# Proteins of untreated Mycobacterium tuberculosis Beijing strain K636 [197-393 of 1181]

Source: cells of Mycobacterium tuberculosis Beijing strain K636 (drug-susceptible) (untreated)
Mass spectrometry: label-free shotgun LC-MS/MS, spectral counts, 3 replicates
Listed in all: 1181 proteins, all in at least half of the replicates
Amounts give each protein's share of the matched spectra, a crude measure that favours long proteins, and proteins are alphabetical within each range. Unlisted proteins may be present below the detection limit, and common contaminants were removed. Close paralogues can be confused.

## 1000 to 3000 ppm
Biotin-dependent acetyl-/propionyl-coenzyme A carboxylase beta6 subunit (accD6) [P9WQH5]; Acetyl-coenzyme A synthetase (acsA) [P9WQD1]; Adenosine deaminase (add) [P63907]; Chorismate synthase (aroC) [P9WPY1]; ATP synthase gamma chain (atpG) [P9WPU9]; Bacterioferritin BfrB (bfrB) [P9WNE5]; Carbamoyl phosphate synthase large chain (carB) [P9WPK3]; Conserved protein (CCP43318); Probable oxidoreductase (CCP43542); Possible magnesium chelatase (CCP43706); Possible bifunctional enzyme (CCP44448); Conserved protein (CCP44537); Possible oxidoreductase (CCP44621); Probable oxidoreductase (CCP44904); Probable amino acid decarboxylase (CCP45326).
Conserved protein (CCP46020); Possible SOJ/para-related protein (CCP46029); Possible oxidoreductase (CCP46189); Cholesterol oxidase (choD) [P9WMV9]; CinA-like protein (cinA) [P9WPE3]; Putative citrate synthase 2 (citA) [P9WPD3]; CRP-like cAMP-activated global transcriptional regulator (crp) [P9WMH3]; Manganese-exporting P-type ATPase (ctpC) [P9WPT5]; Cysteine--tRNA ligase (cysS) [P9WFW1]; DNA-binding transcriptional activator DevR/DosR (devR) [P9WMF9]; Beta sliding clamp (dnaN) [P9WNU1]; ESX-3 secretion system protein EccA3 (eccA3) [P9WPI3]; Possible enoyl-CoA hydratase EchA21 (enoyl hydrase) (unsaturated acyl-CoA hydratase) (crotonase) (echA21) [CCP46603]; Transcriptional regulatory protein EmbR (embR) [P9WGJ9]; Electron transfer flavoprotein subunit beta (etfB) [P9WNG7].
Long-chain-fatty-acid--CoA ligase FadD13 (fadD13) [P9WQ37]; Probable medium chain fatty-acid-CoA ligase FadD14 (fatty-acid-CoA synthetase) (fatty-acid-CoA synthase) (fadD14) [CCP43809]; Medium/long-chain-fatty-acid--CoA ligase FadD6 (fadD6) [O05307]; Acyl-CoA dehydrogenase FadE12 (fadE12) [P9WQG3]; Probable acyl-CoA dehydrogenase FadE22 (fadE22) [CCP45870]; Acyl-CoA dehydrogenase FadE7 (fadE7) [CCP43131]; Bifunctional protein FolD (folD) [P9WG81]; Glutamine synthetase (glnA2) [P9WN37]; Glutamate synthase [NADPH] small chain (gltD) [P9WN19]; GDP-D-mannose dehydratase GmdA (GDP-mannose 4,6 dehydratase) (GMD) (gmdA) [CCP44275]; Nonaprenyl diphosphate synthase (grcC1) [O06428]; GMP synthase [glutamine-hydrolyzing] (guaA) [P9WMS7]; Uncharacterized oxidoreductase Rv3410c (guaB3) [P9WKI5]; Probable uroporphyrin-III C-methyltransferase HemD (uroporphyrinogen III methylase) (urogen III methylase) (SUMT) (urogen III methylase) (UROM) (hemD) [CCP43248]; Glutamate-1-semialdehyde 2,1-aminomutase (hemL) [P9WMN9].
Flavin-dependent monooxygenase, oxygenase subunit HsaA (hsaA) [P9WJA1]; Isoleucine--tRNA ligase (ileS) [P9WFV3]; Branched-chain-amino-acid aminotransferase (ilvE) [P9WQ75]; Putative acetolactate synthase large subunit IlvX (ilvX) [O53554]; Inositol-3-phosphate synthase (ino1) [P9WKI1]; 2-oxoglutarate oxidoreductase subunit KorB (korB) [O53181]; 3-isopropylmalate dehydrogenase (leuB) [P9WKK9]; Malate dehydrogenase (mdh) [P9WK13]; 1,4-dihydroxy-2-naphthoyl-CoA synthase (menB) [P9WNP5]; Cystathionine gamma-synthase (metB) [P9WGB7]; Probable methylmalonate-semialdehyde dehydrogenase MmsA (methylmalonic acid semialdehyde dehydrogenase) (MMSDH) (mmsA) [CCP43499]; Glutamine-dependent NAD(+) synthetase (nadE) [P9WJJ3]; Transcriptional regulatory protein PdtaR (pdtaR) [P9WGM3]; Gamma-glutamyl phosphate reductase (proA) [P9WHV1]; Riboflavin biosynthesis protein RibD (ribD) [P9WPH1].
dTDP-glucose 4,6-dehydratase (rmlB) [P9WN65]; Large ribosomal subunit protein uL3 (rplC) [P9WH87]; Large ribosomal subunit protein uL6 (rplF) [P9WH81]; Large ribosomal subunit protein bL17 (rplQ) [P9WHD3]; Small ribosomal subunit protein uS5 (rpsE) [P9WH33]; Small ribosomal subunit protein bS16 (rpsP) [P9WH53]; Elongation factor G-like protein (Rv0120c) [P9WNM9]; Uncharacterized protein Rv2004c (Rv2004c) [P9WLN3]; Uncharacterized oxidoreductase Rv2298 (Rv2298) [P9WQA7]; Phthiodiolone/phenolphthiodiolone dimycocerosates ketoreductase (Rv2951c) [P9WIB7]; Trans-acting enoyl reductase (Rv2953) [P9WGV5]; Aldo-keto reductase Rv2971 (Rv2971) [P9WQA5]; Putative aminoglycoside phosphotransferase (Rv3168) [P9WI99]; UPF0182 protein Rv3193c (Rv3193c) [P9WFL3]; Phosphoserine aminotransferase (serC) [P9WQ73].
ECF RNA polymerase sigma factor SigH (sigH) [P9WGH9]; Chromosome partition protein Smc (smc) [P9WGF3]; Phosphomethylpyrimidine synthase (thiC) [P9WG79]; Anthranilate synthase component 1 (trpE) [P9WFX3]; S-adenosylmethionine-dependent methyltransferase UmaA (umaA) [Q6MX39].

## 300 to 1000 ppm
NADP-dependent alcohol dehydrogenase C (adhC) [P9WQC5]; Possible N-acyl-L-amino acid amidohydrolase AmiA1 (N-acyl-L-amino acid aminohydrolase) (amiA1) [CCP46124]; Putative amidase AmiC (amiC) [P9WQ95]; Arginine deiminase (arcA) [P9WQ05]; Argininosuccinate synthase (argG) [P9WPW7]; Aspartate-semialdehyde dehydrogenase (asd) [P9WNX5]; Aspartokinase (ask) [P9WPX3]; ATP synthase subunit b-delta (atpFH) [P9WPV3]; Possible arylsulfatase AtsD (aryl-sulfate sulphohydrolase) (arylsulphatase) (atsD) [CCP43406]; Conserved protein (CCP43199); GCN5-related N-acetyltransferase (CCP43475); Probable oxidoreductase (CCP44517); Possible flavoprotein (CCP45032); Conserved protein (CCP45101); Conserved protein (CCP45884); Conserved protein (CCP46285); Probable short-chain type dehydrogenase/reductase (CCP46307); Probable dehydrogenase (CCP46658); L-cysteine desulfhydrase Cds1 (cds1) [O69652]; Coproheme decarboxylase (chdC) [P9WL45]; ATP-dependent Clp protease proteolytic subunit 1 (clpP1) [P9WPC5]; Coenzyme A biosynthesis bifunctional protein CoaBC (coaBC) [P9WNZ1]; Probable copper-exporting P-type ATPase V (ctpV) [P9WPS3]; Pup deamidase/depupylase (dop) [P9WNU9]; Probable enoyl-CoA hydratase EchA6 (echA6) [P9WNP1]; Probable enoyl-CoA hydratase EchA8 (echA8) [P9WNN9]; Type 1 encapsulin shell protein (enc) [I6WZG6].
Enolase (eno) [P9WNL1]; ESX-1 secretion-associated protein EspB (espB) [P9WJD9]; ESX-1 secretion-associated protein EspI (espI) [P9WJC5]; Probable acetyl-CoA acetyltransferase (fadA4) [P9WG69]; Long-chain-fatty-acid--AMP ligase FadD26 (fadD26) [P9WQ43]; Probable acyl-CoA dehydrogenase FadE21 (fadE21) [CCP45588]; Possible acyl-CoA dehydrogenase FadE36 (fadE36) [CCP46588]; Probable NADPH dependent 2,4-dienoyl-CoA reductase FadH (2,4-dienoyl coenzyme A reductase) (4-enoyl-CoA reductase) (fadH) [CCP43931]; Bifunctional F420 biosynthesis protein FbiB (fbiB) [P9WP79]; Ribosome-recycling factor (frr) [P9WGY1]; 4-aminobutyrate aminotransferase (gabT) [P9WQ79]; Probable glycine dehydrogenase (decarboxylating) (gcvP) [P9WN53]; Aminomethyltransferase (gcvT) [P9WN51]; UDP-galactopyranose mutase (glf) [P9WIQ1]; Bifunctional protein GlmU (glmU) [P9WMN3]; Probable glutamine synthetase GlnA4 (glutamine synthase) (GS-II) (glnA4) [CCP45661]; Glycerol-3-phosphate dehydrogenase 2 (glpD2) [P9WN79]; Fructose-1,6-bisphosphatase class 2 (glpX) [P9WN21]; 2,3-bisphosphoglycerate-dependent phosphoglycerate mutase (gpmA) [P9WIC9]; Glycerol-3-phosphate dehydrogenase [NAD(P)+] 1 (gpsA1) [P9WN75]; Homoserine dehydrogenase (hom) [P9WPX1]; Acetolactate synthase large subunit IlvB1 (ilvB1) [P9WG41]; Acetolactate synthase large subunit IlvG (ilvG) [P9WG39]; Enoyl-[acyl-carrier-protein] reductase [NADH] (inhA) [P9WGR1]; 4-hydroxy-3-methylbut-2-en-1-yl diphosphate synthase (flavodoxin) (ispG) [P9WKG3]; Alpha-keto-acid decarboxylase (kdc) [P9WG37]; 2-isopropylmalate synthase (leuA) [P9WQB3].
DNA ligase A (ligA) [P9WNV1]; NAD(P)H dehydrogenase (quinone) (lpdA) [P9WHH7]; Putative lipoprotein LpqE (lpqE) [P9WK63]; Lipoprotein LpqH (lpqH) [P9WK61]; metC [CCP46161]; Methionine--tRNA ligase (metG) [P9WFU5]; O-succinylhomoserine sulfhydrylase (metZ) [P9WGB5]; Mycolic acid methyltransferase MmaA1 (mmaA1) [P9WPB1]; Cyclic pyranopterin monophosphate synthase 3 (moaC3) [P9WJR5]; Probable methanol dehydrogenase transcriptional regulatory protein MoxR2 (moxR2) [CCP46516]; Proteasome-associated ATPase (mpa) [P9WQN5]; Probable restriction system protein Mrr (mrr) [CCP45322]; Mycothione reductase (mtr) [P9WHH3]; Ribonucleoside-diphosphate reductase subunit beta nrdF2 (nrdF2) [P9WH71]; Bifunctional oligoribonuclease and PAP phosphatase NrnA (nrnA) [P71615]; NADH-quinone oxidoreductase subunit D (nuoD) [P9WJH5]; Probable piperideine-6-carboxilic acid dehydrogenase Pcd (piperideine-6-carboxylate dehydrogenase) (pcd) [CCP46112]; Pyridoxal 5'-phosphate synthase subunit PdxS (pdxS) [P9WII9]; Probable cytoplasmic peptidase PepQ (pepQ) [CCP45330]; Probable phosphoglucomutase PgmA (glucose phosphomutase) (PGM) (pgmA) [CCP45877]; Phosphate-specific transport system accessory protein PhoU homolog 1 (phoU1) [P9WI97]; Probable phosphomannomutase PmmA (PMM) (phosphomannose mutase) (pmmA) [CCP46076]; Probable NAD(P) transhydrogenase (subunit alpha) PntAa (pntAa) [CCP42880]; Peptidyl-prolyl cis-trans isomerase A (ppiA) [P9WHW3]; Polyphosphate kinase (ppk) [P9WHV9]; Transcriptional regulatory protein PrrA (prrA) [P9WGM1]; Adenylosuccinate synthetase (purA) [P9WHN3].
Probable adenylosuccinate lyase PurB (adenylosuccinase) (ASL) (ASASE) (purB) [CCP43524]; Bifunctional purine biosynthesis protein PurH (purH) [P9WHM7]; Uridylate kinase (pyrH) [P9WHK5]; Cytochrome bc1 complex Rieske iron-sulfur subunit (qcrA) [P9WH23]; Probable quinone reductase Qor (NADPH:quinone reductase) (zeta-crystallin homolog protein) (qor) [CCP44213]; Probable ATP-dependent RNA helicase RhlE (rhlE) [CCP46027]; Large ribosomal subunit protein uL4 (rplD) [P9WH85]; Large ribosomal subunit protein uL13 (rplM) [P9WHE1]; Large ribosomal subunit protein uL15 (rplO) [P9WHD7]; Small ribosomal subunit protein uS8 (rpsH) [P9WH27]; Small ribosomal subunit protein uS9 (rpsI) [P9WH25]; Small ribosomal subunit protein uS19 (rpsS) [P9WH45]; Uncharacterized protein Rv0036c (Rv0036c) [P9WM91]; Uncharacterized protein Rv0088 (Rv0088) [P9WM73]; Monoacylglycerol lipase (Rv0183) [O07427]; Putative S-adenosyl-L-methionine-dependent methyltransferase Rv0731c (Rv0731c) [P9WFI5]; Uncharacterized protein Rv0940c (Rv0940c) [P9WKP1]; Uncharacterized protein Rv1324 (Rv1324) [P9WG61]; Universal stress protein Rv2005c (Rv2005c) [P9WLN1]; S-adenosylmethionine-dependent methyltransferase Rv2258c (Rv2258c) [O53532]; Putative cystathionine beta-lyase (Rv2294) [P9WQ83]; Trehalase (Rv2402) [P71741]; Uncharacterized protein Rv2567 (Rv2567) [P9WL97]; Probable aminotransferase Rv3329 (Rv3329) [O53379]; Putative coenzyme F420-dependent oxidoreductase Rv3520c (Rv3520c) [O53565]; Probable fatty acid methyltransferase Rv3720 (Rv3720) [O69687]; Protein translocase subunit SecA 2 (secA2) [P9WGP3].
Phosphoserine phosphatase SerB2 (serB2) [O53289]; Possible protease IV SppA (endopeptidase IV) (signal peptide peptidase) (sppA) [CCP43468]; Conserved protein TB16.3 (TB16.3) [CCP44962]; Thioesterase TesA (tesA) [P9WQD5]; Threonine synthase (thrC) [P9WG59]; Trehalose synthase/amylase TreS (treS) [P9WQ19]; Tryptophan synthase alpha chain (trpA) [P9WFY1]; Tryptophan--tRNA ligase (trpS) [P9WFT3]; Thioredoxin reductase (trxB) [P9WHH1].